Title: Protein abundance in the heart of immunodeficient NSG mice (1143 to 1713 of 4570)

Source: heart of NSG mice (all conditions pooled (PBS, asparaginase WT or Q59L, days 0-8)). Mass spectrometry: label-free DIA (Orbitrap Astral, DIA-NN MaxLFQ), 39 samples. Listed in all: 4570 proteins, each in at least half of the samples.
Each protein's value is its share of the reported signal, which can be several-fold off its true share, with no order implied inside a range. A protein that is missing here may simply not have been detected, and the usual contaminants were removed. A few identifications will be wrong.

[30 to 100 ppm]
Abcb7 [Q61102]; Abcb8 [Q9CXJ4]; Abce1 [P61222]; Abhd14b [Q8VCR7]; Ace [P09470]; Acot9 [Q9R0X4]; Acox3 [Q9EPL9]; Acsf3 [Q3URE1]; Actl6a [Q9Z2N8]; Adgrg2 [Q8CJ12]; Adh5 [P28474].
Adi1 [Q99JT9]; Ado [Q6PDY2]; Adrm1 [Q9JKV1]; Afdn [Q9QZQ1]; Afg1l [Q3V384]; Afm [O89020]; Agfg1 [Q8K2K6]; Ago1 [Q8CJG1]; Ago2 [Q8CJG0]; Agpat3 [Q9D517]; Agrn [A2ASQ1].
Ahsa1 [Q8BK64]; Aimp2 [Q8R010]; Akap1 [O08715]; Akap12 [Q9WTQ5]; Akr1e2 [Q9DCT1]; Ank1 [Q02357]; Ank2 [Q8C8R3]; Ankrd1 [Q9CR42]; Anxa1 [P10107]; Ap2a1 [P17426]; Apex1 [P28352].
Apmap [Q9D7N9]; Arl1 [P61211]; Arl8b [Q9CQW2]; Arpc1a [Q9R0Q6]; Arpc1b [Q9WV32]; Arpc5 [Q9CPW4]; Arpp19 [P56212]; Art3 [Q8R2G4]; Asah1 [Q9WV54]; Aspn [Q99MQ4]; Atp6v1a [P50516].
Atp6v1b2 [P62814]; Atp6v1e1 [P50518]; Atp6v1g1 [Q9CR51]; Atpaf1 [Q811I0]; Bcs1l [Q9CZP5]; Bicd1 [Q8BR07]; Blvra [Q9CY64]; Bola3 [Q8CEI1]; Bpnt1 [Q9Z0S1]; Bub3 [Q9WVA3]; Bzw2 [Q91VK1].
C2cd5 [Q7TPS5]; C7 [D3YXF5]; Ca4 [Q64444]; Cand2 [Q6ZQ73]; Cap1 [P40124]; Cavin3 [Q91VJ2]; Cbr2 [P08074]; Cbx1 [P83917]; Cbx3 [P23198]; Ccdc124 [Q9D8X2]; Ccdc141 [E9Q8Q6].
Cct4 [P80315]; Cct5 [P80316]; Cct7 [P80313]; Cct8 [P42932]; Cdc37 [Q61081]; Cds2 [Q99L43]; Chchd7 [Q8K2Q5]; Chmp2b [Q8BJF9]; Chmp3 [Q9CQ10]; Ciapin1 [Q8WTY4]; Cirbp [P60824].
Cisd2 [Q9CQB5]; Clic5 [Q8BXK9]; Clint1 [Q99KN9]; Clpb [Q60649]; Cmc2 [Q8K199]; Cmpk2 [Q3U5Q7]; Cmya5 [Q70KF4]; Cnn1 [Q08091]; Cnn3 [Q9DAW9]; Cnpy2 [Q9QXT0]; Cntn6 [Q9JMB8].
Cobll1 [Q3UMF0]; Col6a5 [A6H584]; Copa [Q8CIE6]; Copb2 [O55029]; Cope [O89079]; Cops2 [P61202]; Cops3 [O88543]; Cops4 [O88544]; Cops5 [O35864]; Cops6 [O88545]; Coq3 [Q8BMS4].
Coro1c [Q9WUM4]; Coro6 [Q920M5]; Cox19 [Q8K0C8]; Cpq [Q9WVJ3]; Cpt1a [P97742]; Cryl1 [Q99KP3]; Cryz [P47199]; Csde1 [Q91W50]; Csnk2a1 [Q60737]; Cstb [Q62426]; Ctbp1 [O88712].
Ctsz [Q9WUU7]; Cul4a [Q3TCH7]; Cutc [Q9D8X1]; Cxadr [P97792]; Cygb [Q9CX80]; Cyp4b1 [Q64462]; Cyth1 [Q9QX11]; Dars2 [Q8BIP0]; Dcakd [Q8BHC4]; Dcps [Q9DAR7]; Dctn3 [Q9Z0Y1].
Ddhd2 [Q80Y98]; Ddost [O54734]; Ddx19a [Q61655]; Ddx39b [Q9Z1N5]; Ddx5 [Q61656]; Dek [Q7TNV0]; Dhodh [O35435]; Dip2c [E9PWR4]; Dlg1 [Q811D0]; Dmac2l [Q9CRA7]; Dmtn [Q9WV69].
Dnajb2 [Q9QYI5]; Dnajc11 [Q5U458]; Dnajc25 [A2ALW5]; Dnm1l [Q8K1M6]; Dnm2 [P39054]; Dpep1 [P31428]; Dpp3 [Q99KK7]; Dtd1 [Q9DD18]; Dus2 [Q9D7B1]; Dync1h1 [Q9JHU4]; Dync1li1 [Q8R1Q8].
Dynll2 [Q9D0M5]; Dysf [Q9ESD7]; Echdc1 [Q9D9V3]; Egfr [Q01279]; Eif2s3x [Q9Z0N1]; Eif3a [P23116]; Eif3d [O70194]; Eif3f [Q9DCH4]; Eif3g [Q9Z1D1]; Eif3i [Q9QZD9]; Eif3l [Q8QZY1].
Eif4a3 [Q91VC3]; Eif6 [O55135]; Elavl1 [P70372]; Eloc [P83940]; Emc2 [Q9CRD2]; Eml1 [Q05BC3]; Enoph1 [Q8BGB7]; Epb42 [P49222]; Eprs1 [Q8CGC7]; Erlin2 [Q8BFZ9]; Evpl [Q9D952].
F10 [O88947]; F11r [O88792]; Farsa [Q8C0C7]; Fbl [P35550]; Fblim1 [Q71FD7]; Fdxr [Q61578]; Fermt2 [Q8CIB5]; Fkbp2 [P45878]; Fnta [Q61239]; Frem2 [Q6NVD0]; Fsd2 [Q8BZ52].
Ftl1 [P29391]; Fundc2 [Q9D6K8]; Fxr2 [Q9WVR4]; G3bp1 [P97855]; Gadd45gip1 [Q9CR59]; Galm [Q8K157]; Ganab [Q8BHN3]; Ganc [Q8BVW0]; Gars1 [Q9CZD3]; Gart [Q64737]; Gclc [P97494].
Get3 [O54984]; Gfer [P56213]; Gfus [P23591]; Gga2 [Q6P5E6]; Gimap4 [Q99JY3]; Gk [Q64516]; Glrx5 [Q80Y14]; Glul [P15105]; Gmfb [Q9CQI3]; Gmppb [Q8BTZ7]; Gmps [Q3THK7].
Gna13 [P27601]; Gnai2 [P08752]; Golga3 [P55937]; Gpat4 [Q8K2C8]; Gpd2 [Q64521]; Gphn [Q8BUV3]; Gpld1 [O70362]; Gps1 [Q99LD4]; Grsf1 [Q8C5Q4]; Gspt1 [Q8R050]; Gsta3 [P30115].
Guk1 [Q64520]; Gys1 [Q9Z1E4]; H1-1 [P43275]; H2-L [P01897]; Hars2 [Q99KK9]; Hbb-bh1 [P04444]; Hccs [P53702]; Hdac1 [O09106]; Hdac6 [Q9Z2V5]; Hebp1 [Q9R257]; Hmga1 [P17095].
Hmgb2 [P30681]; Hnrnpa0 [Q9CX86]; Hnrnpab [Q99020]; Hnrnpdl [Q9Z130]; Hnrnph2 [P70333]; Hnrnpr [Q8VHM5]; Hnrnpul2 [Q00PI9]; Homer1 [Q9Z2Y3]; Hsbp1 [Q9CQZ1]; Hspa12b [Q9CZJ2]; Hspa1b/Hspa1a [P17879].
Hspb3 [Q9QZ57]; Hsph1 [Q61699]; Hyou1 [Q9JKR6]; Iars1 [Q8BU30]; Ide [Q9JHR7]; Igbp1 [Q61249]; Igfbp7 [Q61581]; Impdh2 [P24547]; Inhca [Q9DBD0]; Inmt [P40936]; Isca1 [Q9D924].
Isoc1 [Q91V64]; Itga2b [Q9QUM0]; Itgb1bp2 [Q9R000]; Itih2 [Q61703]; Itpa [Q9D892]; Jph2 [Q9ET78]; Kank2 [Q8BX02]; Kank3 [Q9Z1P7]; Khdrbs1 [Q60749]; Kif5b [Q61768]; Klc2 [O88448].
Klhl41 [A2AUC9]; Kpna3 [O35344]; Kpnb1 [P70168]; L3hypdh [Q9CXA2]; Lactb [Q9EP89]; Lama5 [Q61001]; Lamp1 [P11438]; Lamp2 [P17047]; Lamtor5 [Q9D1L9]; Lars1 [Q8BMJ2]; Letm1 [Q9Z2I0].
Lias [Q99M04]; Lmcd1 [Q8VEE1]; Lnpep [Q8C129]; Lpp [Q8BFW7]; Lsm3 [P62311]; Lsm8 [Q6ZWM4]; Lyrm4 [Q8K215]; Lyrm7 [Q9DA03]; Lyrm9 [Q3UN90]; Macroh2a2 [Q8CCK0]; Map1a [Q9QYR6].
Map2k2 [Q63932]; Mapk14 [P47811]; Mapre1 [Q61166]; Mapre2 [Q8R001]; Mavs [Q8VCF0]; Mbl1 [P39039]; Mcam [Q8R2Y2]; Mcu [Q3UMR5]; Mecp2 [Q9Z2D6]; Mecr [Q9DCS3]; Memo1 [Q91VH6].
Mesd [Q9ERE7]; Metap1 [Q8BP48]; Mfn1 [Q811U4]; Mgll [O35678]; Mmaa [Q8C7H1]; Mmab [Q9D273]; Mpp1 [P70290]; Mrpl1 [Q99N96]; Mrpl10 [Q3TBW2]; Mrpl13 [Q9D1P0]; Mrpl17 [Q9D8P4].
Mrpl18 [Q9CQL5]; Mrpl19 [Q9D338]; Mrpl22 [Q8BU88]; Mrpl27 [Q99N92]; Mrpl28 [Q9D1B9]; Mrpl3 [Q99N95]; Mrpl37 [Q921S7]; Mrpl38 [Q8K2M0]; Mrpl39 [Q9JKF7]; Mrpl4 [Q9DCU6]; Mrpl40 [Q9Z2Q5].
Mrpl41 [Q9CQN7]; Mrpl43 [Q99N89]; Mrpl44 [Q9CY73]; Mrpl46 [Q9EQI8]; Mrpl47 [Q8K2Y7]; Mrpl58 [Q8R035]; Mrpl9 [Q99N94]; Mrps15 [Q9DC71]; Mrps22 [Q9CXW2]; Mrps23 [Q8VE22]; Mrps24 [Q9CQV5].
Mrps26 [Q80ZS3]; Mrps28 [Q9CY16]; Mrps30 [Q9D0G0]; Mrps31 [Q61733]; Mrps5 [Q99N87]; Msrb3 [Q8BU85]; Mtarc2 [Q922Q1]; Mtatp6 [P00848]; Mydgf [Q9CPT4]; Mylk3 [Q3UIZ8]; Mypn [Q5DTJ9].
Myzap [Q3UIJ9]; Naga [Q9QWR8]; Nagk [Q9QZ08]; Napg [Q9CWZ7]; Ndufaf1 [Q9CWX2]; Ndufaf6 [A2AIL4]; Nedd4 [P46935]; Nenf [Q9CQ45]; Nfib [P97863]; Nhlrc2 [Q8BZW8]; Nid2 [O88322].
Nif3l1 [Q9EQ80]; Nit1 [Q8VDK1]; Nln [Q91YP2]; Nlrx1 [Q3TL44]; Nmt1 [O70310]; Nono [Q99K48]; Nptn [P97300]; Nrap [Q80XB4]; Nsf [P46460]; Nt5c2 [Q3V1L4]; Nt5dc3 [Q3UHB1].
Nudcd2 [Q9CQ48]; Nudt19 [P11930]; Nudt4 [Q8R2U6]; Nudt7 [Q99P30]; Nudt9 [Q8BVU5]; Oma1 [Q9D8H7]; Opa3 [Q505D7]; Osbp [Q3B7Z2]; Ostf1 [Q62422]; Otub1 [Q7TQI3]; Oxa1l [Q8BGA9].
Oxnad1 [Q8VE38]; Oxsr1 [Q6P9R2]; Pabpc1 [P29341]; Paics [Q9DCL9]; Palm [Q9Z0P4]; Pam [P97467]; Pbxip1 [Q3TVI8]; Pcnp [Q6P8I4]; Pcyt1a [P49586]; Pcyt2 [Q922E4]; Pdap1 [Q3UHX2].
Pdcd6ip [Q9WU78]; Pde12 [Q3TIU4]; Pdia6 [Q922R8]; Pdlim3 [O70209]; Pdp1 [Q3UV70]; Pdxk [Q8K183]; Pecam1 [Q08481]; Pepd [Q11136]; Perm1 [Q149B8]; Pfdn2 [O70591]; Pfkfb2 [P70265].
Pgk2 [P09041]; Phospho1 [Q8R2H9]; Phyh [O35386]; Phyhd1 [Q9DB26]; Pin1 [Q9QUR7]; Pir [Q9D711]; Pitrm1 [Q8K411]; Plcd1 [Q8R3B1]; Plod1 [Q9R0E2]; Pls3 [Q99K51]; Plxdc2 [Q9DC11].
Pm20d2 [A3KG59]; Pnpt1 [Q8K1R3]; Podxl [Q9R0M4]; Poldip2 [Q91VA6]; Ppil1 [Q9D0W5]; Ppm1a [P49443]; Ppm1k [Q8BXN7]; Ppme1 [Q8BVQ5]; Ppp1r12a [Q9DBR7]; Ppp1r12c [Q3UMT1]; Ppp2r2a [Q6P1F6].
Ppp3r1 [Q63810]; Ppp5c [Q60676]; Pptc7 [Q6NVE9]; Prkcsh [O08795]; Prmt1 [Q9JIF0]; Prmt5 [Q8CIG8]; Prob1 [A0A087WR45]; Prorsd1 [Q9D820]; Prpf19 [Q99KP6]; Prph [P15331]; Prxl2b [Q9DB60].
Psap [Q61207]; Psmb8 [P28063]; Psmc1 [P62192]; Psmc6 [P62334]; Psmd1 [Q3TXS7]; Psmd11 [Q8BG32]; Psmd12 [Q9D8W5]; Psmd13 [Q9WVJ2]; Psmd3 [P14685]; Psmd4 [O35226]; Psme4 [Q5SSW2].
Psmf1 [Q8BHL8]; Pter [Q60866]; Qki [Q9QYS9]; Rab14 [Q91V41]; Rab18 [P35293]; Rab21 [P35282]; Rab2a [P53994]; Rac1 [P63001]; Rala [P63321]; Rbbp7 [Q60973]; Rbfox1 [Q9JJ43].
Rbmx [Q9WV02]; Rbp1 [Q00915]; Rbp4 [Q00724]; Rbp7 [Q9EPC5]; Rexo2 [Q9D8S4]; Rida [P52760]; Rnpep [Q8VCT3]; Rpia [P47968]; Rpl18a [P62717]; Rpl32 [P62911]; Rpl34 [Q9D1R9].
Rpl3l [E9PWZ3]; Rps11 [P62281]; Rps20 [P60867]; Rras2 [P62071]; Rrbp1 [Q99PL5]; RtcA [Q9D7H3]; Rtcb [Q99LF4]; Rtn2 [O70622]; RTRAF [Q9CQE8]; Sarnp [Q9D1J3]; Sccpdh [Q8R127].
Scrn2 [Q8VCA8]; Sdhaf4 [Q8BTE0]; Septin11 [Q8C1B7]; Septin8 [Q8CHH9]; Septin9 [Q80UG5]; Serhl [Q9EPB5]; Serpina3n [Q91WP6]; Serpinb1a [Q9D154]; Serpinb9 [O08797]; Serpinf2 [Q61247]; Sf3b2 [Q3UJB0].
Sf3b3 [Q921M3]; Sh3glb1 [Q9JK48]; Sh3glb2 [Q8R3V5]; Skt [A2AQ25]; Slc25a22 [Q9D6M3]; Slc27a1 [Q60714]; Slc38a4 [Q8R1S9]; Slc8a1 [P70414]; Smim20 [D3Z7Q2]; Sncg [Q9Z0F7]; Snd1 [Q78PY7].
Snrpg [P62309]; Snx2 [Q9CWK8]; Snx3 [O70492]; Sod3 [O09164]; Sp100 [O35892]; Spag9 [Q58A65]; Speg [Q62407]; Sra1 [Q80VJ2]; Srsf4 [Q8VE97]; Ssb [P32067]; Stard10 [Q9JMD3].
Stmn1 [P54227]; Stom [P54116]; Strap [Q9Z1Z2]; Stx7 [O70439]; Sub1 [P11031]; Surf4 [Q64310]; Svil [Q8K4L3]; Tardbp [Q921F2]; Tars1 [Q9D0R2]; Tbca [P48428]; Tbrg4 [Q91YM4].
Tecrl [Q8BFZ1]; Tgfb1i1 [Q62219]; Thbd [P15306]; Thbs1 [P35441]; Them4 [Q3UUI3]; Thtpa [Q8JZL3]; Timm10b [Q9WV96]; Timm50 [Q9D880]; Timmdc1 [Q8BUY5]; Tinagl1 [Q99JR5]; Tjp1 [P39447].
Tmem109 [Q3UBX0]; Tmem11 [Q8BK08]; Tmem143 [Q8VD26]; Tmem223 [Q9CQE2]; Tmlhe [Q91ZE0]; Tmod3 [Q9JHJ0]; Tmod4 [Q9JLH8]; Tmpo [Q61033]; Tmx4 [Q8C0L0]; Tnks1bp1 [P58871]; Tom1 [O88746].
Tomm70 [Q9CZW5]; Tppp3 [Q9CRB6]; Trappc3 [O55013]; Triap1 [Q9D8Z2]; Trip10 [Q8CJ53]; Tsn [Q62348]; Ttc19 [Q8CC21]; Ttll12 [Q3UDE2]; Tubb2a [Q7TMM9]; Tubb3 [Q9ERD7]; Twf2 [Q9Z0P5].
Txndc5 [Q91W90]; Txnrd1 [Q9JMH6]; Ubac1 [Q8VDI7]; Ubap2l [Q80X50]; Ube2b [P63147]; Ube2m [P61082]; Ube2r2 [Q6ZWZ2]; Ube3a [O08759]; Ubqln2 [Q9QZM0]; Uchl1 [Q9R0P9]; Uggt1 [Q6P5E4].
Unc45b [Q8CGY6]; Upf1 [Q9EPU0]; Uqcc2 [Q9CQY6]; Uqcc3 [Q8K2T4]; Usp14 [Q9JMA1]; Usp15 [Q8R5H1]; Vapa [Q9WV55]; Vat1 [Q62465]; Vcan [Q62059]; Vps25 [Q9CQ80]; Vps26b [Q8C0E2].
Vps4b [P46467]; Vwa5a [Q99KC8]; Wars1 [P32921]; Wbp2 [P97765]; Wdr12 [Q9JJA4]; Xirp2 [Q4U4S6]; Xrcc6 [P23475]; Yap1 [P46938]; Yars1 [Q91WQ3]; Ywhaq [P68254].